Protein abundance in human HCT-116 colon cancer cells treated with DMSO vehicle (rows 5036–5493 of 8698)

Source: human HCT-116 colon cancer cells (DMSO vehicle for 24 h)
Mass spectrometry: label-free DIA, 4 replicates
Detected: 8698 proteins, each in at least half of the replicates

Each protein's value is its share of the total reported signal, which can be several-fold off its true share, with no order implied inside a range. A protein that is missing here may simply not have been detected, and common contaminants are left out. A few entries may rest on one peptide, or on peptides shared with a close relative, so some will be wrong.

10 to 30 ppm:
AAK1; ABHD6; ACTR10; ADO; ALG13; AMACR; ANAPC11; ANKLE2.
ANKRD27; ARAF; ARB2A; ARFRP1; ARHGAP27; ARID2; ARRDC1; ASB6.
B3GNT3; BAG1; BCL9; BDH2; BLOC1S1; BRD1; BTBD2/BTBD1; C1orf198.
C2orf76; CBX2; CCDC12; CCDC174; CCNL2; CD47; CENPF; CEP170B.
CEP192; CERT1; CHCHD10; CHM/CHML; CLIC5; CRBN; CREBBP; CSNK1E.
DAPK3; DNAJA4; DNAJC15; DPYSL5; DST; DYNC2I2; EDEM3; ELFN2.
ELP4; EOGT; EPHX2; ERLEC1; EXPH5; FAM111B; FAM83G; FDX1.
FIGNL1; FZD2; GATD1; GDE1; GEMIN6; GLCE; GLRX2; GOLGA7.
GRB7; GSE1; HAUS7; HELZ2; IRAK4; ISG20L2; KIF14; KIF3A.
LRCH4; LTBR; MAGI1; MCM3AP; MCM9; MED17; MED29; MED6.
METTL18; MFSD12; MICALL1; MMS22L; MND1; MPHOSPH6; MPHOSPH8; MSL1.
MSRA; MUTYH; MYO9B; NAT1; NDC80; NEK11; NIPSNAP3A; NISCH.
NKTR; NR2F6; NSMCE2; NTHL1; OSBPL10; OTUD7B; OTULIN; PARL.
PARS2; PATL1; PCCA; PCF11; PHKG2; PIK3CB; PLEKHF1; PMF1.
PNISR; POLR1H; POLR3B; POMK; PPP4R1; RAB36; RBL1; RBM45.
RECQL5; RETREG1; RIPOR1; RNASEH1; RTF2; SAMD12; SAMD4B; SAV1.
SDHD; SETDB1; SFT2D3; SIPA1L3; SIRT3; SLC12A7; SLC29A1; SLC35A2.
SLC49A4; SLC66A3; SNUPN; SPECC1L; SRFBP1; SRGAP2; SYNE2; SYT5/SYT1.
TAF8; TGS1; THEM4; TIFA; TLCD1; TMEM245; TRIM3; TRMT13.
TRMU; TRPC4AP; TSPAN6; UBAC1; USP33; VAMP7; VARS2; VIPAS39.
WASHC4; WDR59; ZMIZ1; ZMYND8; ZNF280C; ZNF320/ZNF888/ZNF28/….

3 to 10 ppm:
AACS; ABCB8; ABHD15; ACAA2; ACAD10; ACAD11; ACSS2; ADNP2; AEBP2; AFTPH; AHDC1; ALAS1; ALKBH6; ANTXR1; APP; APPL2; ARHGAP8; ATG14; ATN1; ATRX; ATXN3; BBX.
BCKDK; BIN3; BLOC1S3; BOD1L1/BOD1; BPGM; BRD7; BUB1; C1GALT1; C3orf38; C5orf24; CAMK4; CAMSAP2; CCDC117; CCDC97; CD109; CD40; CDC37L1; CDC42EP1; CDCA2; CDCA4; CDCA7; CDS2/CDS1.
CENPB; CEP43; CHCHD6; CHD8; CHST14; CIB1; CNOT8; COMMD4; CORO7; CRYM; CSPP1; CXXC1; CYB5R4; CYFIP2; DCUN1D3; DGUOK; DLG5; DLGAP4; DNAL1; DPH6; DTNB; DTX2.
E2F6; EFNB1; EIF2AK4; EIF4EBP1; EPHB4; EPN1; ERAP1; ERBB2; ESS2; ETNK1; EXTL3; FANCA; FBXO11; FBXO42; FEM1B; FHL1; FIG4; FIRRM; FNBP1L; FUT8; GALNT12; GEMIN8.
GFOD2; GHDC; GIT2; GMEB2/GMEB1; GNAQ; GPAT2; GPCPD1; GPR89A/GPR89B; GSKIP; GSTO2; GTF2H1; GTPBP8; H6PD; HAUS1; HELZ; HERC1; HMG20B; HMMR; HOMER1; HOMER3; IFI27L2; IFT22.
IGFBP2; IGSF8; IQSEC1; ISCA1; ITSN2; JUND; KAT2A; KATNAL1; KDM1B; KIAA0930; KIFAP3; KLC4; KLHL11; KLHL26; KNTC1; LDAH; LIAS; LPCAT4; LRATD2; LRRC20; MAGED1; MAN1B1.
MAP3K11; MAP4K3; MAPKAPK3; MBP; MCCC1; MCUB; MED11; MEN1; MICAL1; MIDEAS; MPP1; MSLN; MT-ND2; MT-ND4; MTERF4; MTMR3; MTMR6; MTMR9; MYCBP2; NAF1; NARF; NDUFAF1.
NEURL4; NF2; NFATC3; NFIC; NFYA; NGRN; NKIRAS2; NRBF2; NSMAF; NTAQ1; OARD1; PAFAH2; PALS1; PASK; PBX1/PBX2; PCIF1; PCYOX1L; PDE4A; PDK2; PDK3; PEAK1; PEX10.
PFKFB3; PGS1; PHLDA1; PI4KA; PIK3C2B; PKIG; PLEKHH3; POGK; POLE4; POLR3D; POMGNT1; PRDM10; PRKCZ; PRXL2B; PSTPIP2; PTCD2; PTP4A1; PTPRE; PTPRG; PTTG1; PYGO2; RAB11FIP5.
RAB27A; RAB2B; RAB33B; RAD50; RALBP1; RASA3; RBFA; RBM24/RBM38; RETREG2; RFX1; RIGI; RMC1; RMND5A; RNF25; RNF34; RPP40; RREB1; RRP8; RSBN1; RUNX1; RYBP; SAC3D1.
SCD5; SCIN; SDCBP; SDF2; SEPTIN3; SERPINB8; SH2B1; SH2D4A; SIMC1; SKA2; SLC25A29; SLC25A36/SLC25A33; SLC38A1; SLC4A7; SLC67A1; SLC7A6OS; SLCO4A1; SLMAP; SNX30; SP1; SPAG1; STARD3NL.
STX17; STX3; STX4; STX8; SUDS3; TBC1D1; TBC1D17; TBCEL; TCEAL4; TDRD3; TGFB1; TIAM1; TJP3; TLCD4; TLK2/TLK1; TM9SF1; TMEM102; TMEM126B; TMEM30A; TMEM63B; TOP3A; TOR3A.
TOR4A; TRAFD1; TRAPPC12; TRIP11; TSPAN14; TTF1; TUT1; TUT4; UGGT2/UGGT1; UNK; UPP1; USP4; VEZF1; VPS26C; WASHC5; WDR13; WDR5B; WDR83; YBEY; ZC3H7A; ZCCHC17; ZCCHC4.
ZFYVE19; ZMIZ2; ZNF277; ZNF281; ZNF511; ZNHIT2.